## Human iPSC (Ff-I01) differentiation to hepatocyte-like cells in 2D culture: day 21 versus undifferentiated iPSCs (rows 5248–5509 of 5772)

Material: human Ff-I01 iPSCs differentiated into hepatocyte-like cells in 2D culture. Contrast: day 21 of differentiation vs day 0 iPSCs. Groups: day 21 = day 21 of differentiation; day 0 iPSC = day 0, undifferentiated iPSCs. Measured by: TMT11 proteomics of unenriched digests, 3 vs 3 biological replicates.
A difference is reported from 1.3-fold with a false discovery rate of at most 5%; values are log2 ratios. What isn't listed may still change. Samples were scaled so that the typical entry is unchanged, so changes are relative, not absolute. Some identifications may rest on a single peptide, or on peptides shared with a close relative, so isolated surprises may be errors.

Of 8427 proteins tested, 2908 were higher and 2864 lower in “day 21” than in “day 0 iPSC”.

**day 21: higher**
CCN1 [O00622]: +0.8, 3/3 agree, q=0.02; PRKACB [P22694]: +0.8, 3/3 agree, q=0.01; HSPA6 [P17066]: +0.8, 3/3 agree, q=0.003; UBE3B [Q7Z3V4]: +0.8, 3/3 agree, q=0.03; POMGNT1 [F5H827]: +0.8, 3/3 agree, q=0.02; PLSCR1 [C9J7K9]: +0.8, 3/3 agree, q=0.02; GFM1 [Q96RP9]: +0.8, 3/3 agree, q=0.008; C1orf50 [Q9BV19]: +0.8, 3/3 agree, q=0.02; CPNE8 [Q86YQ8]: +0.8, 3/3 agree, q=0.03; IQGAP1 [P46940]: +0.8, 3/3 agree, q=0.003; SUV39H2 [Q9H5I1]: +0.8, 3/3 agree, q=0.04; PPP1R13L [Q8WUF5]: +0.8, 3/3 agree, q=0.008; B4DLN1 (Mitochondrial dicarboxylate carrier): +0.8, 3/3 agree, q=0.003; TPD52 [F5H0B0]: +0.8, 3/3 agree, q=0.008; P3H1 [Q32P28]: +0.8, 3/3 agree, q=0.005.
ARF1 [P84077]: +0.8, 3/3 agree, q=0.004; DNAJA3 [Q96EY1]: +0.8, 3/3 agree, q=0.005; HK2 [P52789]: +0.8, 3/3 agree, q=0.003; LONP2 [Q86WA8]: +0.8, 3/3 agree, q=0.01; MRPL23 [Q16540]: +0.8, 3/3 agree, q=0.007; DDX3Y [O15523]: +0.8, 3/3 agree, q=0.005; FERRY3 [Q9NQ89]: +0.8, 3/3 agree, q=0.04; MRPL41 [Q8IXM3]: +0.8, 3/3 agree, q=0.01; MGRN1 [K7EPJ5]: +0.8, 3/3 agree, q=0.01; GYS1 [P13807]: +0.8, 3/3 agree, q=0.003; ARHGEF5 [Q12774]: +0.8, 3/3 agree, q=0.02; NDUFB7 [P17568]: +0.8, 3/3 agree, q=0.009; MTRF1 [O75570]: +0.8, 3/3 agree, q=0.02; C1GALT1C1 [Q96EU7]: +0.8, 3/3 agree, q=0.02; ROGDI [Q9GZN7]: +0.8, 3/3 agree, q=0.02.
PIK3CB [P42338]: +0.7, 3/3 agree, q=0.04; COG8 [Q96MW5]: +0.7, 3/3 agree, q=0.007; LIFR [P42702]: +0.7, 3/3 agree, q=0.03; ACTR2 [P61160]: +0.7, 3/3 agree, q=0.003; GIT2 [Q14161]: +0.7, 3/3 agree, q=0.01; AGO3 [Q9H9G7]: +0.7, 3/3 agree, q=0.05; M0R2C6 (serine--tRNA ligase): +0.7, 3/3 agree, q=0.009; SULF2 [G3XAE6]: +0.7, 3/3 agree, q=0.03; FBXL15 [Q9H469]: +0.7, 3/3 agree, q=0.02; PIK3R1 [P27986]: +0.7, 3/3 agree, q=0.01; ATP5F1B [P06576]: +0.7, 3/3 agree, q=0.01; MRPS31 [Q92665]: +0.7, 3/3 agree, q=0.009; BLVRB [P30043]: +0.7, 3/3 agree, q=0.02; DCAF5 [Q96JK2]: +0.7, 3/3 agree, q=0.02; IDI1 [Q13907]: +0.7, 3/3 agree, q=0.006.
CAMK2G [Q5SWX3]: +0.7, 3/3 agree, q=0.007; RAB21 [Q9UL25]: +0.7, 3/3 agree, q=0.007; MCRIP2 [Q9BUT9]: +0.7, 3/3 agree, q=0.05; NT5DC3 [Q86UY8]: +0.7, 3/3 agree, q=0.01; PLEKHA1 [Q9HB21]: +0.7, 3/3 agree, q=0.02; GPX1 [P07203]: +0.7, 3/3 agree, q=0.004; ARPC4 [P59998]: +0.7, 3/3 agree, q=0.004; PURB [Q96QR8]: +0.7, 3/3 agree, q=0.005; NIPSNAP2 [O75323]: +0.7, 3/3 agree, q=0.02; ARMT1 [Q9H993]: +0.7, 3/3 agree, q=0.01; CLTC [Q00610]: +0.7, 3/3 agree, q=0.004; RPL21 [P46778]: +0.7, 3/3 agree, q=0.004; NAALAD2 [Q9Y3Q0]: +0.7, 3/3 agree, q=0.01; AP1M2 [Q9Y6Q5]: +0.7, 3/3 agree, q=0.007; MTX1 [Q13505]: +0.7, 3/3 agree, q=0.009.
ATP6V1B2 [P21281]: +0.7, 3/3 agree, q=0.004; SCAMP3 [O14828]: +0.7, 3/3 agree, q=0.009; SNAPIN [O95295]: +0.7, 3/3 agree, q=0.02; TAX1BP3 [O14907]: +0.7, 3/3 agree, q=0.02; EXD2 [Q9NVH0]: +0.7, 3/3 agree, q=0.02; AKAP9 [Q99996]: +0.7, 3/3 agree, q=0.004; GCC2 [Q8IWJ2]: +0.7, 3/3 agree, q=0.005; PHYH [B1ALH6]: +0.7, 3/3 agree, q=0.008; IVD [P26440]: +0.7, 3/3 agree, q=0.004; JMJD6 [B2WTI3]: +0.7, 3/3 agree, q=0.04; FARS2 [O95363]: +0.7, 3/3 agree, q=0.03; CDK5 [Q00535]: +0.7, 3/3 agree, q=0.01; ZBTB40 [Q9NUA8]: +0.7, 3/3 agree, q=0.03; AP1G1 [B3KXW5]: +0.7, 3/3 agree, q=0.005; SELENOO [Q9BVL4]: +0.7, 3/3 agree, q=0.03.
MTHFR [P42898]: +0.7, 3/3 agree, q=0.03; ATL2 [Q8NHH9]: +0.7, 3/3 agree, q=0.01; VPS26B [Q4G0F5]: +0.7, 3/3 agree, q=0.01; SHMT2 [P34897]: +0.7, 3/3 agree, q=0.02; MYO1B [E9PDF6]: +0.7, 3/3 agree, q=0.01; ALS2 [Q96Q42]: +0.7, 3/3 agree, q=0.01; UQCC3 [Q6UW78]: +0.7, 3/3 agree, q=0.04; IGF1R [C9J5X1]: +0.7, 3/3 agree, q=0.01; ATP5F1A [P25705]: +0.7, 3/3 agree, q=0.02; RHOA [P61586]: +0.7, 3/3 agree, q=0.005; FGFR4 [P22455]: +0.7, 3/3 agree, q=0.02; RAB5A [P20339]: +0.7, 3/3 agree, q=0.01; NDUFAF7 [Q7L592]: +0.7, 3/3 agree, q=0.02; TIMM17A [Q99595]: +0.7, 3/3 agree, q=0.04; CMC4 [P56277]: +0.7, 3/3 agree, q=0.04.
VPS11 [Q9H270]: +0.7, 3/3 agree, q=0.007; C1GALT1 [Q9NS00]: +0.7, 3/3 agree, q=0.01; ZFYVE26 [Q68DK2]: +0.7, 3/3 agree, q=0.02; NAPG [Q99747]: +0.7, 3/3 agree, q=0.007; ACVR1B [P36896]: +0.7, 3/3 agree, q=0.02; IRF6 [O14896]: +0.7, 3/3 agree, q=0.03; PLEKHA3 [Q9HB20]: +0.7, 3/3 agree, q=0.05; CHST12 [Q9NRB3]: +0.7, 3/3 agree, q=0.04; UQCC1 [Q9NVA1]: +0.7, 3/3 agree, q=0.02; TRIM21 [F5H012]: +0.7, 3/3 agree, q=0.03; TCP11L1 [E9PJ55]: +0.7, 3/3 agree, q=0.03; ARHGEF16 [Q5VV41]: +0.7, 3/3 agree, q=0.009; SUPV3L1 [Q8IYB8]: +0.7, 3/3 agree, q=0.02; HSD17B10 [Q99714]: +0.7, 3/3 agree, q=0.01; EML2 [K7EIK7]: +0.7, 3/3 agree, q=0.04.
CIAO2A [Q9H5X1]: +0.7, 3/3 agree, q=0.02; OSBP [P22059]: +0.7, 3/3 agree, q=0.006; STX8 [Q9UNK0]: +0.7, 3/3 agree, q=0.007; VCAN [P13611]: +0.7, 3/3 agree, q=0.007; PSMD9 [J3KN29]: +0.7, 3/3 agree, q=0.02; TMCC1 [E9PC87]: +0.7, 3/3 agree, q=0.04; NDUFB3 [O43676]: +0.7, 3/3 agree, q=0.02; CYCS [C9JFR7]: +0.7, 3/3 agree, q=0.02; TFAM [Q00059]: +0.7, 3/3 agree, q=0.03; LRP4 [O75096]: +0.7, 3/3 agree, q=0.04; IP6K1 [Q92551]: +0.7, 3/3 agree, q=0.02; CDC42BPB [Q9Y5S2]: +0.7, 3/3 agree, q=0.009; AGTRAP [Q6RW13]: +0.7, 3/3 agree, q=0.05; ATG16L1 [Q676U5]: +0.7, 3/3 agree, q=0.03; LSR [Q86X29]: +0.7, 3/3 agree, q=0.009.
MRPL53 [Q96EL3]: +0.7, 3/3 agree, q=0.02; CHMP3 [Q9Y3E7]: +0.7, 3/3 agree, q=0.01; OTULIN [Q96BN8]: +0.7, 3/3 agree, q=0.03; AP2B1 [P63010]: +0.7, 3/3 agree, q=0.005; CLPB [Q9H078]: +0.7, 3/3 agree, q=0.01; SSBP1 [Q04837]: +0.7, 3/3 agree, q=0.03; DDI2 [Q5TDH0]: +0.7, 3/3 agree, q=0.02; ANKRD50 [Q9ULJ7]: +0.7, 3/3 agree, q=0.02; CCDC127 [Q96BQ5]: +0.7, 3/3 agree, q=0.03; PRKAG1 [P54619]: +0.7, 3/3 agree, q=0.01; MICU2 [Q8IYU8]: +0.7, 3/3 agree, q=0.03.

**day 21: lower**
SNRPD3 [P62318]: -0.6, 3/3 agree, q=0.03; ARHGDIA [J3KTF8]: -0.6, 3/3 agree, q=0.03; TCF20 [Q9UGU0]: -0.6, 3/3 agree, q=0.02; ARHGEF10 [H0YAN8]: -0.6, 3/3 agree, q=0.05; CCNH [P51946]: -0.6, 3/3 agree, q=0.04; PARK7 [Q99497]: -0.6, 3/3 agree, q=0.01; COQ8A [Q8NI60]: -0.6, 3/3 agree, q=0.03; VANGL1 [Q8TAA9]: -0.6, 3/3 agree, q=0.05; AQR [O60306]: -0.6, 3/3 agree, q=0.02; GRPEL2 [Q8TAA5]: -0.6, 3/3 agree, q=0.02; PWP1 [Q13610]: -0.6, 3/3 agree, q=0.008; DNAJA1 [P31689]: -0.6, 3/3 agree, q=0.009; RRS1 [Q15050]: -0.6, 3/3 agree, q=0.01; TRNT1 [Q96Q11]: -0.6, 3/3 agree, q=0.008; INTS4 [Q96HW7]: -0.6, 3/3 agree, q=0.02.
DICER1 [Q9UPY3]: -0.6, 3/3 agree, q=0.02; NT5C [Q8TCD5]: -0.6, 3/3 agree, q=0.02; CCDC85C [A6NKD9]: -0.6, 3/3 agree, q=0.03; RPRD1B [Q9NQG5]: -0.6, 3/3 agree, q=0.01; ELL [P55199]: -0.6, 3/3 agree, q=0.03; EIF3B [P55884]: -0.6, 3/3 agree, q=0.01; PDS5A [Q29RF7]: -0.6, 3/3 agree, q=0.008; U2AF2 [P26368]: -0.6, 3/3 agree, q=0.01; CHMP7 [Q8WUX9]: -0.6, 3/3 agree, q=0.02; BUD13 [Q9BRD0]: -0.6, 3/3 agree, q=0.02; CFAP20 [Q9Y6A4]: -0.6, 3/3 agree, q=0.02; ENAH [Q8N8S7]: -0.6, 3/3 agree, q=0.008; AACS [Q86V21]: -0.6, 3/3 agree, q=0.02; GRSF1 [Q12849]: -0.6, 3/3 agree, q=0.02; FSCN1 [Q16658]: -0.6, 3/3 agree, q=0.02.
INTS9 [Q9NV88]: -0.6, 3/3 agree, q=0.01; PNN [Q9H307]: -0.6, 3/3 agree, q=0.01; USP39 [B9A018]: -0.6, 3/3 agree, q=0.01; UTP3 [Q9NQZ2]: -0.6, 3/3 agree, q=0.01; YWHAZ [P63104]: -0.6, 3/3 agree, q=0.03; PAPSS1 [O43252]: -0.6, 3/3 agree, q=0.02; PCDH1 [Q08174]: -0.6, 3/3 agree, q=0.03; PAIP1 [Q9H074]: -0.6, 3/3 agree, q=0.04; HUS1 [O60921]: -0.6, 3/3 agree, q=0.04; EIF3F [B3KSH1]: -0.6, 3/3 agree, q=0.01; GPHN [F5H039]: -0.6, 3/3 agree, q=0.02; C1QBP [Q07021]: -0.6, 3/3 agree, q=0.01; CRNKL1 [Q5JY65]: -0.6, 3/3 agree, q=0.008; CIZ1 [H0Y5D5]: -0.6, 3/3 agree, q=0.02; DTYMK [P23919]: -0.6, 3/3 agree, q=0.009.
SETD1A [O15047]: -0.6, 3/3 agree, q=0.02; CPSF4 [O95639]: -0.6, 3/3 agree, q=0.02; DYNLL2 [Q96FJ2]: -0.6, 3/3 agree, q=0.01; SYF2 [O95926]: -0.6, 3/3 agree, q=0.03; PPP1CC [F8VYE8]: -0.6, 3/3 agree, q=0.03; TSPYL5 [Q86VY4]: -0.6, 3/3 agree, q=0.03; FAM98A [Q8NCA5]: -0.6, 3/3 agree, q=0.02; CCBL1 [B7Z4W5]: -0.6, 3/3 agree, q=0.04; RBM17 [Q96I25]: -0.6, 3/3 agree, q=0.02; BLMH [Q13867]: -0.6, 3/3 agree, q=0.01; SRP14 [P37108]: -0.6, 3/3 agree, q=0.01; MKLN1 [Q9UL63]: -0.6, 3/3 agree, q=0.03; UBE3A [Q05086]: -0.6, 3/3 agree, q=0.01; RPP40 [O75818]: -0.6, 3/3 agree, q=0.03; LGMN [Q99538]: -0.6, 3/3 agree, q=0.03.
UXT [Q9UBK9]: -0.6, 3/3 agree, q=0.04; TRA2B [P62995]: -0.6, 3/3 agree, q=0.01; RAB3GAP2 [Q9H2M9]: -0.6, 3/3 agree, q=0.01; SNRPA1 [P09661]: -0.6, 3/3 agree, q=0.007; U2AF1 [Q01081]: -0.6, 3/3 agree, q=0.009; PSMC5 [P62195]: -0.6, 3/3 agree, q=0.01; GON7 [Q9BXV9]: -0.6, 3/3 agree, q=0.05; PRPF8 [Q6P2Q9]: -0.6, 3/3 agree, q=0.007; RBMX2 [Q9Y388]: -0.6, 3/3 agree, q=0.03; UBR1 [Q8IWV7]: -0.6, 3/3 agree, q=0.03; DHRS11 [Q6UWP2]: -0.6, 3/3 agree, q=0.03; SMARCA4 [P51532]: -0.6, 3/3 agree, q=0.02; RBM34 [P42696]: -0.6, 3/3 agree, q=0.05; NUP50 [Q9UKX7]: -0.6, 3/3 agree, q=0.02; DSN1 [Q9H410]: -0.6, 3/3 agree, q=0.04.
SYMPK [Q92797]: -0.6, 3/3 agree, q=0.01; CHTOP [Q9Y3Y2]: -0.6, 3/3 agree, q=0.01; EIF3G [O75821]: -0.6, 3/3 agree, q=0.02; RPS12 [P25398]: -0.6, 3/3 agree, q=0.008; RBM14 [Q96PK6]: -0.6, 3/3 agree, q=0.01; KDM6A [O15550]: -0.6, 3/3 agree, q=0.04; ELAVL1 [Q15717]: -0.6, 3/3 agree, q=0.008; TERF2 [Q15554]: -0.6, 3/3 agree, q=0.02; ERBB2 [P04626]: -0.6, 3/3 agree, q=0.01; HNRNPU [Q00839]: -0.6, 3/3 agree, q=0.01; MFN1 [Q8IWA4]: -0.6, 3/3 agree, q=0.02; CNOT9 [Q92600]: -0.6, 3/3 agree, q=0.02; PSMA7 [O14818]: -0.6, 3/3 agree, q=0.02; RBM42 [K7EP90]: -0.6, 3/3 agree, q=0.03; RPS25 [P62851]: -0.6, 3/3 agree, q=0.03.
NUP88 [Q99567]: -0.6, 3/3 agree, q=0.02; SHPK [Q9UHJ6]: -0.6, 3/3 agree, q=0.04; PTBP3 [O95758]: -0.6, 3/3 agree, q=0.02; CXXC1 [Q9P0U4]: -0.6, 3/3 agree, q=0.02; MTMR9 [Q96QG7]: -0.6, 3/3 agree, q=0.04; GPATCH1 [Q9BRR8]: -0.6, 3/3 agree, q=0.04; ACIN1 [E7EQT4]: -0.6, 3/3 agree, q=0.02; DCP2 [Q8IU60]: -0.6, 3/3 agree, q=0.04; DDX27 [Q96GQ7]: -0.6, 3/3 agree, q=0.01; EIF2B1 [Q14232]: -0.6, 3/3 agree, q=0.04; NDUFAF2 [Q8N183]: -0.6, 3/3 agree, q=0.02; HMG20A [Q9NP66]: -0.6, 3/3 agree, q=0.02; POFUT2 [Q9Y2G5]: -0.6, 3/3 agree, q=0.03; CSTF2T [Q9H0L4]: -0.6, 3/3 agree, q=0.01; NIFK [Q9BYG3]: -0.6, 3/3 agree, q=0.04.
UPF3B [Q9BZI7]: -0.6, 3/3 agree, q=0.04; MAP1LC3A [Q9H492]: -0.6, 3/3 agree, q=0.05; COA7 [Q96BR5]: -0.6, 3/3 agree, q=0.02; PTK2 [H0YBP1]: -0.6, 3/3 agree, q=0.02; XAB2 [F5H315]: -0.5, 3/3 agree, q=0.01; BOLA2 [Q9H3K6]: -0.5, 3/3 agree, q=0.05; BUD31 [P41223]: -0.5, 3/3 agree, q=0.01; UPF1 [Q92900]: -0.5, 3/3 agree, q=0.01; EIF1AY [O14602]: -0.5, 3/3 agree, q=0.05; MED24 [F8W9R9]: -0.5, 3/3 agree, q=0.02; PSMD1 [Q99460]: -0.5, 3/3 agree, q=0.02; NOP53 [Q9NZM5]: -0.5, 3/3 agree, q=0.04; SF3B6 [Q9Y3B4]: -0.5, 3/3 agree, q=0.04; RBM27 [Q9P2N5]: -0.5, 3/3 agree, q=0.01; FDXR [P22570]: -0.5, 3/3 agree, q=0.03.
RAB3GAP1 [Q15042]: -0.5, 3/3 agree, q=0.02; TBL1XR1 [Q9BZK7]: -0.5, 3/3 agree, q=0.02; CDK12 [Q9NYV4]: -0.5, 3/3 agree, q=0.02; LARP1 [Q6PKG0]: -0.5, 3/3 agree, q=0.01; PSMD13 [Q9UNM6]: -0.5, 3/3 agree, q=0.02; AASS [Q9UDR5]: -0.5, 3/3 agree, q=0.02; ANKMY2 [Q8IV38]: -0.5, 3/3 agree, q=0.04; PSMD11 [O00231]: -0.5, 3/3 agree, q=0.02; FNBP4 [Q8N3X1]: -0.5, 3/3 agree, q=0.03; DDX17 [Q92841]: -0.5, 3/3 agree, q=0.01; PHF5A [Q7RTV0]: -0.5, 3/3 agree, q=0.01.